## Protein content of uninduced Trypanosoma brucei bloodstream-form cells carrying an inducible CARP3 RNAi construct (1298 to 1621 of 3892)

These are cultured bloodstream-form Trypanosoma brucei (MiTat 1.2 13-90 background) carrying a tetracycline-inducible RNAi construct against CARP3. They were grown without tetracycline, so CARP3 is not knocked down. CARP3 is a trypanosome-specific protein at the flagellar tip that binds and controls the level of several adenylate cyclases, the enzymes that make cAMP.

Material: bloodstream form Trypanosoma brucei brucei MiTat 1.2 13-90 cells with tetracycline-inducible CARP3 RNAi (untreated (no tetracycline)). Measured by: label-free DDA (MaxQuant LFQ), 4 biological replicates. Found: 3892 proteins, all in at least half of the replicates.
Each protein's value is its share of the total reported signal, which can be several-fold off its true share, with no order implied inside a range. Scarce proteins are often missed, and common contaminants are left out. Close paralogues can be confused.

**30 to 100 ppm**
  Uncharacterized protein (Tb11.0350)
  retrotransposon hot spot (RHS) protein, putative (Tb11.v5.0325)
  hypothetical protein, conserved (Tb11.v5.0366)
  Plasma-membrane choline transporter, putative (Tb11.v5.0578)
  ribonuclease, putative (Tb11.v5.0807)
  transmembrane protein, conserved (Tb927.1.1710)
  Calpain-like protein CALP1.3 (Tb927.1.2120)
  amidohydrolase, putative (Tb927.1.3000)
  Uncharacterized protein (Tb927.1.3070)
  CHORD, putative (Tb927.1.3170)
  ATP synthase subunit, putative (Tb927.1.3820)
  acetyltransferase, putative (Tb927.1.4490)
  phosphoglycerate kinase (Tb927.1.720)
  transmembrane protein, putative (Tb927.1.860)
  Midasin, putative (Tb927.1.880)
  Enkuring domain-containig protein (Tb927.1.990)
  hypothetical protein, conserved (Tb927.10.10370)
  DNA mismatch repair protein MSH2, putative (Tb927.10.11020)
  hypothetical protein, conserved (Tb927.10.11530)
  hypothetical protein, conserved (Tb927.10.12010)
  hypothetical protein, conserved (Tb927.10.12030)
  RNA-binding protein, putative (Tb927.10.12090)
  Enriched in surface-labeled proteome protein 23 (Tb927.10.1230)
  aconitase (Tb927.10.14000)
  histone H3 variant V (Tb927.10.15350)
  zinc finger protein family member, putative (Tb927.10.1540)
  hypothetical protein, conserved (Tb927.10.15440)
  hypothetical protein, conserved (Tb927.10.1980)
  Ubiquitin family, putative (Tb927.10.2260)
  chaperone protein DnaJ, putative (Tb927.10.2290)
  CS domain containing protein, putative (Tb927.10.2620)
  POC1 centriolar protein homolog (Tb927.10.2860)
  hypothetical protein, conserved (Tb927.10.3160)
  splicing factor u2af 65 kda subunit (Tb927.10.3500)
  RNA editing exonuclease 2 (Tb927.10.3570)
  hypothetical protein, conserved (Tb927.10.3670)
  CAMK/CAMKL family protein kinase, putative (Tb927.10.3900)
  hypothetical protein, conserved (Tb927.10.4010)
  dynein light chain, putative (Tb927.10.4690)
  nucleolar RNA-binding protein, putative (Tb927.10.4740)
  GPI inositol deacylase precursor (Tb927.10.4780)
  Eukaryotic translation initiation factor 4E type 5 (Tb927.10.5020)
  chaperone protein DnaJ, putative (Tb927.10.5040)
  ADP-ribosylation factor-like protein 13, putative (Tb927.10.5230)
  hypothetical protein, conserved (Tb927.10.5790)
  Component of motile flagella 17 (Tb927.10.650)
  hypothetical protein (Tb927.10.6580)
  chaperone protein DnaJ, putative (Tb927.10.6610)
  ATP-dependent RNA helicase DBP2A, putative (Tb927.10.6630)
  EF-hand domain-containing protein (Tb927.10.6960)
  hypothetical protein, conserved (Tb927.10.7300)
  structural maintenance of chromosome 4, putative (Tb927.10.740)
  bromodomain factor 2 protein, putative (Tb927.10.7420)
  ATP-dependent RNA helicase MTR4 (Tb927.10.7440)
  vesicle-associated membrane protein, putative (Tb927.10.790)
  hypothetical protein, conserved (Tb927.10.8240)
  ran binding protein, putative (Tb927.10.8650)
  hypothetical protein, conserved (Tb927.10.9330)
  L-2-hydroxyglutarate dehydrogenase, mitochondrial, putative (Tb927.10.9360)
  hypothetical protein, conserved (Tb927.10.9640)
  PSP1 C-terminal conserved region, putative (Tb927.10.9910)
  regulator of chromosome condensation 1-like protein (Tb927.11.10330)
  glycosomal transporter (GAT3), putative (Tb927.11.1070)
  Domain of unknown function (DUF4496), putative (Tb927.11.10800)
  hypothetical protein (Tb927.11.11140)
  SUMO-interacting motif-containing protein (Tb927.11.11380)
  cullin 1, putative (Tb927.11.11430)
  splicing factor 3B subunit 1, putative (Tb927.11.11850)
  Kinetochore interacting phosphatase 7 (Tb927.11.12480)
  Uncharacterised protein family (UPF0160), putative (Tb927.11.12940)
  hypothetical protein (Tb927.11.13010)
  hypothetical protein, conserved (Tb927.11.13270)
  hypothetical protein, conserved (Tb927.11.13320)
  AAA ATPase, putative (Tb927.11.13360)
  Bromodomain, putative (Tb927.11.13400)
  Radial spoke protein 11 (Tb927.11.13690)
  Pentatricopeptide repeat protein (PPR), putative (Tb927.11.14440)
  Cleavage and polyadenylation specificity factor CPSF160, putative (Tb927.11.14560)
  procyclin-associated gene 2-like protein, putative (Tb927.11.14600)
  phosphatidylinositol 3-related kinase, putative (Tb927.11.14680)
  Microtubule-binding protein MIP-T3, putative (Tb927.11.14690)
  Metalloprotease M41 FtsH, putative (Tb927.11.14730)
  PSP1 C-terminal conserved region, putative (Tb927.11.14750)
  phosphomannose isomerase (Tb927.11.14780)
  NAD+ synthase, putative (Tb927.11.14870)
  pumilio/PUF RNA binding protein 7, putative (Tb927.11.14960)
  hypothetical protein, conserved (Tb927.11.14970)
  iron superoxide dismutase (Tb927.11.15020)
  small GTPase (Tb927.11.15030)
  Chaperonin HSP60, mitochondrial (Tb927.11.15040)
  cytosolic coat protein, putative (Tb927.11.15230)
  phosphopantetheine adenylyltransferase, putative (Tb927.11.15270)
  U5 small nuclear ribonucleoprotein component, putative (Tb927.11.15430)
  Nucleoporin NUP53a (Tb927.11.15560)
  AMP deaminase, putative (Tb927.11.15750)
  hypothetical protein, conserved (Tb927.11.15870)
  hypothetical protein, conserved (Tb927.11.16010)
  Soluble NSF attachment protein, SNAP, putative (Tb927.11.16080)
  hypothetical protein, conserved (Tb927.11.1620)
  hypothetical protein, conserved (Tb927.11.16350)
  enoyl-CoA hydratase/isomerase family protein, putative (Tb927.11.16480)
  vesicular-fusion protein SEC18, putative (Tb927.11.1680)
  leucine-rich repeat protein (LRRP), putative (Tb927.11.16880)
  elongation factor, putative (Tb927.11.190)
  mRNA export factor MEX67 (Tb927.11.2370)
  UDP-galactose 4-epimerase (Tb927.11.2730)
  hypothetical protein, conserved (Tb927.11.2770)
  Nucleoporin NUP89 (Tb927.11.2950)
  nucleolar GTP-binding protein 1 (Tb927.11.3120)
  repressor activator protein 1 (Tb927.11.370)
  actin, putative (Tb927.11.3880)
  hypothetical protein, conserved (Tb927.11.4000)
  Metallopeptidase family M24, putative (Tb927.11.4190)
  Protein of unknown function (DUF1014), putative (Tb927.11.4360)
  hypothetical protein, conserved (Tb927.11.4420)
  N-acetyltransferase subunit ARD1 (Tb927.11.4530)
  leucine-rich repeat protein (LRRP), putative (Tb927.11.5040)
  hypothetical protein, conserved (Tb927.11.5180)
  hypothetical protein, conserved (Tb927.11.5370)
  Archaic Translocase of outer membrane 14 kDa subunit (Tb927.11.5600)
  Surfeit locus protein 6, putative (Tb927.11.5810)
  hypothetical protein, conserved (Tb927.11.610)
  Regulatory-associated protein of TOR1 (Tb927.11.620)
  MRB1-associated protein (Tb927.11.6320)
  hypothetical protein, conserved (Tb927.11.6420)
  pumilio/PUF RNA binding protein 10, putative (Tb927.11.6740)
  cell cycle sequence binding phosphoprotein (RBP33), putative (Tb927.11.7140)
  Endoplasmic Reticulum-Golgi Intermediate Compartment (ERGIC)/Endoplasmic reticulum vesicle transporter, putative (Tb927.11.7213)
  nexin-dynein regulatory complex 2 (Tb927.11.7240)
  pantothenate kinase subunit, putative (Tb927.11.7290)
  hypothetical protein, conserved (Tb927.11.8030)
  Zinc finger, C3HC4 type (RING finger) containing protein, putative (Tb927.11.8185)
  hypothetical protein, conserved (Tb927.11.8700)
  tRNA threonylcarbamoyl adenosine modification protein, Sua5/YciO/YrdC/YwlC family, putative (Tb927.11.8880)
  DNA-dependent RNA polymerases, putative (Tb927.11.8890)
  conserved protein (Tb927.11.9040)
  ADP-ribosylation factor GTPase activating protein, putative (Tb927.11.9180)
  Nucleoporin NUP119 (Tb927.11.9780)
  retrotransposon hot spot protein 4 (RHS4), putative (Tb927.2.1210)
  Dynein intermediate chain 138 (Tb927.2.4060)
  Mitochondrial-processing peptidase subunit alpha (Tb927.2.4110)
  enoyl-CoA hydratase/Enoyl-CoA isomerase/3-hydroxyacyl-CoA dehydrogenase, putative (Tb927.2.4130)
  hypothetical protein, conserved (Tb927.2.4530)
  transcription elongation factor SPT5, putative (Tb927.2.5030)
  retrotransposon hot spot protein 4 (RHS4), putative (Tb927.2.560)
  hypothetical protein, conserved (Tb927.2.5820)
  retrotransposon hot spot protein 1 (RHS1), interrupted (Tb927.2.830)
  hypothetical protein, conserved (Tb927.3.1740)
  Xaa-Pro aminopeptidase, putative (Tb927.3.2090)
  Pumilio homology domain family member 8 (Tb927.3.2470)
  hypothetical protein (Tb927.3.2475)
  hypothetical protein, conserved (Tb927.3.2670)
  inorganic pyrophosphatase, putative (Tb927.3.2840)
  ribonuclease inhibitor- like protein (Tb927.3.2950)
  SUMO-interacting motif-containing protein (Tb927.3.3170)
  Domain of unknown function (DUF4586), putative (Tb927.3.3200)
  RNA polymerase-associated protein CTR9, putative (Tb927.3.3220)
  Triple RNA binding domain protein 3 (Tb927.3.3670)
  COPII coat assembly protein sec16 (Tb927.3.3850)
  RNA-binding protein, putative (Tb927.3.3940)
  Cell growth-regulating nucleolar protein, putative (Tb927.3.3970)
  endosomal integral membrane protein, putative (Tb927.3.4190)
  hypothetical protein, conserved (Tb927.3.4270)
  dynamin-1-like protein (Tb927.3.4760)
  nucleosome assembly protein (NAP), putative (Tb927.3.4880)
  hypothetical protein, conserved, frameshift (Tb927.3.4980)
  hypothetical protein, conserved (Tb927.3.5070)
  DNA-directed RNA polymerase II subunit 3, putative (Tb927.3.5500)
  UDP-GlcNAc:alpha3-D-mannoside beta-1,2-N-acetylglucosaminyltransferase I (Tb927.3.5660)
  ZFP family member, putative (Tb927.3.740)
  tubulin gamma chain (Tb927.3.910)
  endosomal integral membrane protein, putative (Tb927.4.1090)
  hypothetical protein (Tb927.4.1230)
  Cleavage and polyadenylation specificity factor subunit (Tb927.4.1340)
  Nucleoside diphosphate kinase 3 (Tb927.4.1720)
  hypothetical protein, conserved (Tb927.4.1890)
  NADPH-dependent diflavin oxidoreductase 1 (Tb927.4.1950)
  Aminotransferase class IV, putative (Tb927.4.2240)
  hypothetical protein, conserved (Tb927.4.2280)
  hypothetical protein, conserved (Tb927.4.2300)
  sarcoplasmic reticulum glycoprotein, putative (Tb927.4.2380)
  hypothetical protein, conserved (Tb927.4.2750)
  Carnosine N-methyltransferase, putative (Tb927.4.3350)
  serine threonine-protein phosphatase PP1, putative (Tb927.4.3640)
  NADH dehydrogenase (ubiquinone) 1 beta subcomplex subunit, putative (Tb927.4.4300)
  monoglyceride lipase, putative (Tb927.4.4360)
  Protein of unknown function DUF84, putative (Tb927.4.4660)
  TerD domain containing protein, putative (Tb927.4.5000)
  TPR repeat, putative (Tb927.4.920)
  GAF domain/TIP41-like family, putative (Tb927.5.1250)
  nucleoside 2-deoxyribosyltransferase (Tb927.5.1360)
  NADH-cytochrome b5 reductase, putative (Tb927.5.1470)
  hypothetical protein, conserved (Tb927.5.1680)
  hypothetical protein, conserved (Tb927.5.1690)
  regulator of nonsense transcripts 1 (Tb927.5.2140)
  hydrolase, alpha/beta fold family, putative (Tb927.5.2380)
  RNA cytidine acetyltransferase (Tb927.5.2530)
  Mitochondrial ATP synthase subunit, putative (Tb927.5.3090)
  small ubiquitin-related modifier (Tb927.5.3210)
  hypothetical protein, conserved (Tb927.5.3250)
  iron superoxide dismutase A, mitochondrial (Tb927.5.3350)
  hypothetical protein, conserved (Tb927.5.570)
  acidic phosphatase, putative (Tb927.5.610)
  proteasome beta-1 subunit, putative (Tb927.6.1260)
  hypothetical protein, conserved (Tb927.6.1290)
  hypothetical protein, conserved (Tb927.6.1470)
  alkyl-dihydroxyacetone phosphate synthase (Tb927.6.1500)
  hypothetical protein, conserved (Tb927.6.1730)
  Cleavage stimulation factor subunit 50, putative (Tb927.6.1830)
  essential nuclear protein 1, putative (Tb927.6.1900)
  hypothetical protein, conserved (Tb927.6.2220)
  RGG protein (Tb927.6.2330)
  kinesin, putative (Tb927.6.2880)
  ATPase family associated with various cellular activities (AAA), putative (Tb927.6.2930)
  microtubule associated protein xmap215 (Tb927.6.3090)
  hypothetical protein, conserved (Tb927.6.3710)
  RNA-binding protein, putative (Tb927.6.3870)
  replication factor C, subunit 2, putative (Tb927.6.3890)
  chaperonin HSP60, mitochondrial precursor, putative (Tb927.6.4090)
  aldehyde dehydrogenase, putative (Tb927.6.4210)
  Protein of unknown function (DUF544), putative (Tb927.6.4380)
  Ankyrin repeats (3 copies), putative (Tb927.6.4610)
  kinetoplastid-specific phospho-protein phosphatase, putative (Tb927.6.4630)
  Protein mago nashi homolog (Tb927.6.4950)
  hypothetical protein, conserved (Tb927.6.840)
  ISWI complex protein (Tb927.7.1060)
  hypothetical protein, conserved (Tb927.7.1100)
  Adenine phosphoribosyltransferase, putative (Tb927.7.1790)
  heat shock protein DNAJ, putative (Tb927.7.2070)
  hypothetical protein, conserved (Tb927.7.2120)
  hypothetical protein, conserved (Tb927.7.2160)
  N-acetyltransferase, putative (Tb927.7.2360)
  cytoskeleton associated protein, putative (Tb927.7.2640)
  Ribosome production factor 2 homolog (Tb927.7.270)
  ATPase family associated with various cellular activities (AAA), putative (Tb927.7.2950)
  Prostaglandin E synthase (Tb927.7.3500)
  Bifunctional NAD(P)H-hydrate repair enzyme (Tb927.7.3770)
  Nuclear poly(A) polymerase 2 (Tb927.7.3780)
  protein phosphatase 2C, putative (Tb927.7.4020)
  hypothetical protein, conserved (Tb927.7.4120)
  Enriched in surface-labeled proteome protein 13 (Tb927.7.4260)
  hypothetical protein, conserved (Tb927.7.5050)
  deoxyuridine triphosphatase, putative (Tb927.7.5160)
  cAMP response protein 3 (Tb927.7.5340)
  glucosamine-fructose-6-phosphate aminotransferase, putative (Tb927.7.5560)
  peripherally associated ATOM36 (Tb927.7.5700)
  nuclear transport factor 2 protein, putative (Tb927.7.5760)
  hypothetical protein, conserved (Tb927.7.5840)
  Domain of unknown function (DUF3508), putative (Tb927.7.6280)
  kinesin, putative (Tb927.7.6290)
  hypothetical protein, conserved (Tb927.7.6420)
  Probable N6-adenine methyltransferase, putative (Tb927.7.6620)
  hypothetical protein, conserved (Tb927.7.6640)
  hook complex protein, conserved (Tb927.7.7000)
  zinc-finger of a C2HC-type, putative (Tb927.7.7030)
  hypothetical protein, conserved (Tb927.7.7050)
  hypothetical protein, conserved (Tb927.8.1140)
  SUMO-interacting motif-containing protein (Tb927.8.1290)
  maoC-like dehydratase, putative (Tb927.8.1440)
  hypothetical protein, conserved (Tb927.8.1540)
  endosomal integral membrane protein, putative (Tb927.8.1940)
  hypothetical protein, conserved (Tb927.8.1950)
  hypothetical protein, conserved (Tb927.8.2290)
  hypothetical protein, conserved (Tb927.8.2860)
  ER degradation-enhancing alpha-mannosidase-like protein 2, putative (Tb927.8.2920)
  Inositol hexakisphosphate, putative (Tb927.8.3410)
  Vesicle transport v-SNARE protein N-terminus, putative (Tb927.8.3470)
  guanosine diphosphatase, putative (Tb927.8.3800)
  rhomboid-like protein (Tb927.8.4150)
  hypothetical protein, conserved (Tb927.8.4360)
  RNA-binding protein, putative (Tb927.8.4450)
  WW domain containing protein, putative (Tb927.8.5290)
  N-terminal region of Chorein, a TM vesicle-mediated sorter/Integral peroxisomal membrane peroxin, putative (Tb927.8.5580)
  phosphatase of regenerating liver-type phosphatase, putative (Tb927.8.5780)
  Succinate dehydrogenase (Tb927.8.6580)
  hypothetical protein, conserved (Tb927.8.6720)
  hypothetical protein, conserved (Tb927.8.7040)
  inositol polyphosphate 1-phosphatase, putative (Tb927.8.7170)
  kinetoplast-associated protein, putative (Tb927.8.7260)
  amino acid transporter 1, putative (Tb927.8.7610)
  hypothetical protein, conserved (Tb927.8.7720)
  Flagellar Member 4 (Tb927.8.7950)
  hypothetical protein, conserved (Tb927.8.8000)
  emp24/gp25L/p24 family/GOLD, putative (Tb927.8.8030)
  Flagellar-associated protein 59, putative (Tb927.8.8200)
  small nuclear ribonucleoprotein Sm-F (Tb927.9.10250)
  Archaic Translocase of outer membrane 19 kDa subunit (Tb927.9.10560)
  Protein of unknown function (DUF2009), putative (Tb927.9.10690)
  hypothetical protein, conserved (Tb927.9.11140)
  tRNA import complex component, putative (Tb927.9.11220)
  proteasome beta 2 subunit, putative (Tb927.9.11330)
  replication factor A protein 3, putative (Tb927.9.11940)
  leucine-rich repeat protein (LRRP), putative (Tb927.9.12170)
  replication factor C, subunit 3, putative (Tb927.9.12300)
  cystathione gamma lyase, putative (Tb927.9.12320)
  phospholipase A1, putative (Tb927.9.12700)
  hypothetical protein, conserved (Tb927.9.12990)
  hypothetical protein, conserved (Tb927.9.13320)
  hypothetical protein, conserved (Tb927.9.13970)
  metacaspase 5, putative (Tb927.9.14220)
  ubiquitin carboxyl-terminal hydrolase, putative (Tb927.9.14470)
  rRNA processing protein, putative (Tb927.9.15060)
  ADP-ribosylation factor GTPase activating protein, putative (Tb927.9.15490)
  DnaJ domain containing protein, putative (Tb927.9.1560)
  sec1 family transport protein, putative (Tb927.9.1780)
  WD domain, G-beta repeat, putative (Tb927.9.1880)
  nitrilase, putative (Tb927.9.1960)
  hypothetical protein (Tb927.9.2075)
  hypothetical protein, conserved (Tb927.9.2420)
  exopolyphosphatase (Tb927.9.3280)
  syntaxin, putative (Tb927.9.3820)
  Beat-regulation protein (Tb927.9.4420)
  conserved protein (Tb927.9.5220)
  actin, putative (Tb927.9.5440)
  Eukaryotic translation initiation factor 4 gamma 2 (Tb927.9.5460)
  E1-like ubiquitin-activating enzyme, putative (Tb927.9.6040)
  Rab geranylgeranyl transferase component A, putative (Tb927.9.6430)
  DNA topoisomerase type IB small subunit (Tb927.9.6940)
  hypothetical protein, conserved (Tb927.9.8180)
  hypothetical protein, conserved (Tb927.9.8190)
  isopentenyl-diphosphate delta-isomerase (type II) (Tb927.9.9000)
  hypothetical protein, conserved (Tb927.9.9810)
  Kinesin-13 6, putative (Tb927.9.9870)
  Tetratricopeptide repeat protein 29 (TTC29)